**MG 22:2**

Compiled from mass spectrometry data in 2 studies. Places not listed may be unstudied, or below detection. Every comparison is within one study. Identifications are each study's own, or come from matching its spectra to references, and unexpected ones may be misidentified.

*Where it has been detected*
• frontal cortex (Homo sapiens): 1 study
• liver (Mus musculus): 1 study
• liver tumor (Mus musculus): 1 study

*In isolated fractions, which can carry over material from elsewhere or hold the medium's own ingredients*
• frontal cortex, extracellular vesicles (Homo sapiens): 1 study